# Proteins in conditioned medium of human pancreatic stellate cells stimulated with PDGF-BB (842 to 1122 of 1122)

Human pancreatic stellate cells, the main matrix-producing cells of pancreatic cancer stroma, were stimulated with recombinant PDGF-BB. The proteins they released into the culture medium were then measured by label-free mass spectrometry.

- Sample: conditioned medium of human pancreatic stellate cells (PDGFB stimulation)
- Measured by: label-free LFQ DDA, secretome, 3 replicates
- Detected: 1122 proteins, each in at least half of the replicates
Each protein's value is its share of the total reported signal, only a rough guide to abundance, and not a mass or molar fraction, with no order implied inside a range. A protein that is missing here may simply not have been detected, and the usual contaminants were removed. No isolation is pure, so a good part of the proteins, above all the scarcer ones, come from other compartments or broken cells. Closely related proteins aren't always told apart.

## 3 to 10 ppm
- AARS1 Alanine--tRNA ligase, cytoplasmic
- ABCF1 ATP-binding cassette sub-family F member 1
- ACE Angiotensin-converting enzyme
- ADA Adenosine deaminase
- ADAMTS5 A disintegrin and metalloproteinase with thrombospondin motifs 5
- ADD1 Alpha-adducin
- ADGRL2 Adhesion G protein-coupled receptor L2
- ADH5 Alcohol dehydrogenase class-3
- ADSS2 Adenylosuccinate synthetase isozyme 2
- AIFM1 Apoptosis-inducing factor 1, mitochondrial
- ALDOC Fructose-bisphosphate aldolase C
- ALYREF THO complex subunit 4
- ANGPTL1 Angiopoietin-related protein 1
- ANTXR1 Anthrax toxin receptor 1
- ANXA6 Annexin A6
- APEH Acylamino-acid-releasing enzyme
- ARF1/ARF3 ADP-ribosylation factor 1
- ARPC3 Actin-related protein 2/3 complex subunit 3
- ARPC5 Actin-related protein 2/3 complex subunit 5
- ASL Argininosuccinate lyase
- ASPH Aspartyl/asparaginyl beta-hydroxylase
- ATOX1 Copper transport protein ATOX1
- ATP2B4 Plasma membrane calcium-transporting ATPase 4
- ATP5F1B ATP synthase F(1) complex subunit beta, mitochondrial
- B3GAT3 Galactosylgalactosylxylosylprotein 3-beta-glucuronosyltransferase 3
- BANF1 Barrier-to-autointegration factor
- BAX Apoptosis regulator BAX
- BLMH Bleomycin hydrolase
- BOLA2 BolA-like protein 2
- BST1 ADP-ribosyl cyclase/cyclic ADP-ribose hydrolase 2
- C1RL Complement C1r subcomponent-like protein
- CACYBP Calcyclin-binding protein
- CADM3 Cell adhesion molecule 3
- CAPRIN1 Caprin-1
- CAPZA2 F-actin-capping protein subunit alpha-2
- CARS1 Cysteine--tRNA ligase, cytoplasmic
- CCDC124 Coiled-coil domain-containing protein 124
- CCDC33 Coiled-coil domain-containing protein 33
- CCT2 T-complex protein 1 subunit beta
- CCT6A T-complex protein 1 subunit zeta
- CFB Complement factor B
- CHMP4B Charged multivesicular body protein 4b
- CIRBP Cold-inducible RNA-binding protein
- CMPK1 UMP-CMP kinase
- CNDP2 Cytosolic non-specific dipeptidase
- COL11A1 Collagen alpha-1(XI) chain
- COL8A1 Collagen alpha-1(VIII) chain
- COPG1 Coatomer subunit gamma-1
- COX16 Cytochrome c oxidase assembly protein COX16 homolog, mitochondrial
- CPM Carboxypeptidase M
- CRIP2 Cysteine-rich protein 2
- CST6 Cystatin-M
- CTNNA1 Catenin alpha-1
- CXCL12 Stromal cell-derived factor 1
- CZIB CXXC motif containing zinc binding protein
- DCTN1 Dynactin subunit 1
- DCTN2 Dynactin subunit 2
- DDT/DDTL D-dopachrome decarboxylase
- DLST Dihydrolipoyllysine-residue succinyltransferase component of 2-oxoglutarate dehydrogenase complex, mitochondrial
- DNAJB4 DnaJ homolog subfamily B member 4
- DNPH1 5-hydroxymethyl-dUMP N-hydrolase
- EIF1/EIF1B Eukaryotic translation initiation factor 1
- EIF1AX/EIF1AY Eukaryotic translation initiation factor 1A, X-chromosomal
- EIF2AK3 Eukaryotic translation initiation factor 2-alpha kinase 3
- EIF2S2 Eukaryotic translation initiation factor 2 subunit 2
- EIF3G Eukaryotic translation initiation factor 3 subunit G
- EIF4A1/EIF4A2 Eukaryotic initiation factor 4A-I
- EIF5B Eukaryotic translation initiation factor 5B
- ELOB Elongin-B
- EPHA4 Ephrin type-A receptor 4
- EPHB6 Ephrin type-B receptor 6
- ESYT1 Extended synaptotagmin-1
- FAH Fumarylacetoacetase
- FAM114A1 Protein NOXP20
- FAP Prolyl endopeptidase FAP
- FASN Fatty acid synthase
- FAT4 Protocadherin Fat 4
- FDPS Farnesyl pyrophosphate synthase
- FH Fumarate hydratase, mitochondrial
- FIBIN Fin bud initiation factor homolog
- FKBP4 Peptidyl-prolyl cis-trans isomerase FKBP4
- FMOD Fibromodulin
- FUCA1 Tissue alpha-L-fucosidase
- G6PD Glucose-6-phosphate 1-dehydrogenase
- GALNT1 Polypeptide N-acetylgalactosaminyltransferase 1
- GALNT6 Polypeptide N-acetylgalactosaminyltransferase 6
- GBA1 Lysosomal acid glucosylceramidase
- GCSH Glycine cleavage system H protein, mitochondrial
- GGCT Gamma-glutamylcyclotransferase
- GLRX3 Glutaredoxin-3
- GNAI2 Guanine nucleotide-binding protein G(i) subunit alpha-2
- GNG12 Guanine nucleotide-binding protein G(I)/G(S)/G(O) subunit gamma-12
- GXYLT1 Glucoside xylosyltransferase 1
- H3-7 Histone H3-7
- HDGF Hepatoma-derived growth factor
- HDLBP Vigilin
- HIBADH 3-hydroxyisobutyrate dehydrogenase, mitochondrial
- HLA-C HLA class I histocompatibility antigen, C alpha chain
- HMCN1 Hemicentin-1
- HNRNPA3 Heterogeneous nuclear ribonucleoprotein A3
- HNRNPAB Heterogeneous nuclear ribonucleoprotein A/B
- HNRNPD Heterogeneous nuclear ribonucleoprotein D0
- HS3ST3B1/HS3ST3A1 Heparan sulfate glucosamine 3-O-sulfotransferase 3B1
- HSP90AB4P Putative heat shock protein HSP 90-beta 4
- HSPA9 Stress-70 protein, mitochondrial
- HSPH1 Heat shock protein 105 kDa
- HYOU1 Hypoxia up-regulated protein 1
- IDH1 Isocitrate dehydrogenase [NADP] cytoplasmic
- IL1RAP Interleukin-1 receptor accessory protein
- ILF2 Interleukin enhancer-binding factor 2
- ITGAV Integrin alpha-V
- JAG1 Protein jagged-1
- JPT2 Jupiter microtubule associated homolog 2
- KARS1 Lysine--tRNA ligase
- KIRREL1 Kin of IRRE-like protein 1
- LAMP2 Lysosome-associated membrane glycoprotein 2
- LFNG Beta-1,3-N-acetylglucosaminyltransferase lunatic fringe
- LIF Leukemia inhibitory factor
- LIPG Endothelial lipase
- LMNB2 Lamin-B2
- LPP Lipoma-preferred partner
- LRP11 Low-density lipoprotein receptor-related protein 11
- MANF Mesencephalic astrocyte-derived neurotrophic factor
- MAP7D1 MAP7 domain-containing protein 1
- MASP1 Mannan-binding lectin serine protease 1
- MAT2A S-adenosylmethionine synthase isoform type-2
- MBTPS1 Membrane-bound transcription factor site-1 protease
- MEGF8 Multiple epidermal growth factor-like domains protein 8
- MESD LRP chaperone MESD
- MOB1A/MOB1B MOB kinase activator 1A
- MTAP S-methyl-5'-thioadenosine phosphorylase
- MTDH Protein LYRIC
- NAGK N-acetyl-D-glucosamine kinase
- NAMPT Nicotinamide phosphoribosyltransferase
- NAP1L4 Nucleosome assembly protein 1-like 4
- NCR3LG1 Natural cytotoxicity triggering receptor 3 ligand 1
- NDST1 Bifunctional heparan sulfate N-deacetylase/N-sulfotransferase 1
- NDUFAB1 Acyl carrier protein, mitochondrial
- NECTIN1 Nectin-1
- NEGR1 Neuronal growth regulator 1
- NENF Neudesin
- NEO1 Neogenin
- NIBAN2 Protein Niban 2
- NNMT Nicotinamide N-methyltransferase
- NPEPPS Puromycin-sensitive aminopeptidase
- NPTX1 Neuronal pentraxin-1
- NUDT5 ADP-sugar pyrophosphatase
- OSMR Oncostatin-M-specific receptor subunit beta
- OXSR1 Serine/threonine-protein kinase OSR1
- PAICS Bifunctional phosphoribosylaminoimidazole carboxylase/phosphoribosylaminoimidazole succinocarboxamide synthetase
- PAK2 Serine/threonine-protein kinase PAK 2
- PALLD Palladin
- PCBP1 Poly(rC)-binding protein 1
- PCMT1 Protein-L-isoaspartate(D-aspartate) O-methyltransferase
- PDCD1LG2 Programmed cell death 1 ligand 2
- PDGFA Platelet-derived growth factor subunit A
- PDGFC Platelet-derived growth factor C
- PDLIM4 PDZ and LIM domain protein 4
- PDLIM7 PDZ and LIM domain protein 7
- PDXK Pyridoxal kinase
- PFAS Phosphoribosylformylglycinamidine synthase
- PFDN2 Prefoldin subunit 2
- PFDN5 Prefoldin subunit 5
- PGM2 Phosphopentomutase
- PGM3 Phosphoacetylglucosamine mutase
- PGRMC1 Membrane-associated progesterone receptor component 1
- PHPT1 14 kDa phosphohistidine phosphatase
- PLSCR3 Phospholipid scramblase 3
- PODN Podocan
- PPIC Peptidyl-prolyl cis-trans isomerase C
- PSMD9 26S proteasome non-ATPase regulatory subunit 9
- PSME2 Proteasome activator complex subunit 2
- PSPH Phosphoserine phosphatase
- PTBP1 Polypyrimidine tract-binding protein 1
- PTGES3 Prostaglandin E synthase 3
- PTGFRN Prostaglandin F2 receptor negative regulator
- PTPA Serine/threonine-protein phosphatase 2A activator
- PYCARD Apoptosis-associated speck-like protein containing a CARD
- PYGL Glycogen phosphorylase, liver form
- RAB6B/RAB6A/RAB39A Ras-related protein Rab-6B
- RAB7A Ras-related protein Rab-7a
- RAC1/RAC3/RAC2 Ras-related C3 botulinum toxin substrate 1
- RAI14 Ankycorbin
- RAP1A/RAP1B Ras-related protein Rap-1A
- RECK Reversion-inducing cysteine-rich protein with Kazal motifs
- RPL14 Large ribosomal subunit protein eL14
- RPL36 Large ribosomal subunit protein eL36
- RPS10 Small ribosomal subunit protein eS10
- RPS15A Small ribosomal subunit protein uS8
- RPS23 Small ribosomal subunit protein uS12
- RPS26/RPS26P11 Small ribosomal subunit protein eS26
- SARS1 Serine--tRNA ligase, cytoplasmic
- SEC13 Protein SEC13 homolog
- SEC22B Vesicle-trafficking protein SEC22b
- SELENOP Selenoprotein P
- SEZ6L2 Seizure 6-like protein 2
- SH3KBP1 SH3 domain-containing kinase-binding protein 1
- SKP1 S-phase kinase-associated protein 1
- SLC44A1 Choline transporter-like protein 1
- SMOC1 SPARC-related modular calcium-binding protein 1
- SNRPD2 Small nuclear ribonucleoprotein Sm D2
- SRM Spermidine synthase
- STRAP Serine-threonine kinase receptor-associated protein
- SUB1 Activated RNA polymerase II transcriptional coactivator p15
- SULF2 Extracellular sulfatase Sulf-2
- TALDO1 Transaldolase
- TENM3 Teneurin-3
- TGFB2 Transforming growth factor beta-2 proprotein
- TGFBR3 Transforming growth factor beta receptor type 3
- THY1 Thy-1 membrane glycoprotein
- TIMM13 Mitochondrial import inner membrane translocase subunit Tim13
- TIMP4 Metalloproteinase inhibitor 4
- TNC Tenascin
- TNS1 Tensin-1
- TOM1 Target of Myb1 membrane trafficking protein
- TOR1B Torsin-1B
- TP53I3 Quinone oxidoreductase PIG3
- TRIOBP TRIO and F-actin-binding protein
- TRIP10 Cdc42-interacting protein 4
- TSKU Tsukushi
- TSN Translin
- TUBA1A/TUBA3D/TUBA3C/… Tubulin alpha-1A chain
- TXNDC12 Thioredoxin domain-containing protein 12
- TXNDC15 Thioredoxin domain-containing protein 15
- UBAP2L Ubiquitin-associated protein 2-like
- UGDH UDP-glucose 6-dehydrogenase
- UNC5B Netrin receptor UNC5B
- USP14 Ubiquitin carboxyl-terminal hydrolase 14
- YBX3 Y-box-binding protein 3

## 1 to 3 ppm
- ADI1 Acireductone dioxygenase
- APEX1 DNA repair nuclease/redox regulator APEX1
- ARHGAP1 Rho GTPase-activating protein 1
- B4GALT3 Beta-1,4-galactosyltransferase 3
- CAND1 Cullin-associated NEDD8-dissociated protein 1
- CAT Catalase
- CBR1 Carbonyl reductase [NADPH] 1
- CHST12 Carbohydrate sulfotransferase 12
- CHST14 Carbohydrate sulfotransferase 14
- COL15A1 Collagen alpha-1(XV) chain
- COPE Coatomer subunit epsilon
- CYGB Cytoglobin
- DDR2 Discoidin domain-containing receptor 2
- DLG1 Disks large homolog 1
- DPYSL3 Dihydropyrimidinase-related protein 3
- DUT Deoxyuridine 5'-triphosphate nucleotidohydrolase, mitochondrial
- ECI1 Enoyl-CoA delta isomerase 1, mitochondrial
- EGFR Epidermal growth factor receptor
- EIF3C/EIF3CL Eukaryotic translation initiation factor 3 subunit C
- EIF3L Eukaryotic translation initiation factor 3 subunit L
- ENDOD1 Endonuclease domain-containing 1 protein
- EPS8 Epidermal growth factor receptor kinase substrate 8
- FAM20B Glycosaminoglycan xylosylkinase
- GNPDA1/GNPDA2 Glucosamine-6-phosphate deaminase 1
- GRB2 Growth factor receptor-bound protein 2
- H6PD GDH/6PGL endoplasmic bifunctional protein
- HMGB1/HMGB2/HMGB1P1 High mobility group protein B1
- KITLG Kit ligand
- LMCD1 LIM and cysteine-rich domains protein 1
- LRRC59 Leucine-rich repeat-containing protein 59
- LRRFIP1 Leucine-rich repeat flightless-interacting protein 1
- LRRFIP2 Leucine-rich repeat flightless-interacting protein 2
- MET Hepatocyte growth factor receptor
- NFASC Neurofascin
- PDCD6 Programmed cell death protein 6
- PHLDB1 Pleckstrin homology-like domain family B member 1
- PPP1R7 Protein phosphatase 1 regulatory subunit 7
- PTPRS Receptor-type tyrosine-protein phosphatase S
- SELENOF Selenoprotein F
- SERPINI1 Neuroserpin
- SH3GL1 Endophilin-A2
- SNRPD3 Small nuclear ribonucleoprotein Sm D3
- SRI Sorcin
- SRSF2/SRSF8 Serine/arginine-rich splicing factor 2
- STX7 Syntaxin-7
- TJP1 Tight junction protein 1
- TMPO Lamina-associated polypeptide 2, isoforms beta/gamma
- TNFRSF6B Tumor necrosis factor receptor superfamily member 6B
- UBQLN1/UBQLN2 Ubiquilin-1
- VLDLR Very low-density lipoprotein receptor
- VPS35 Vacuolar protein sorting-associated protein 35
- YKT6 Synaptobrevin homolog YKT6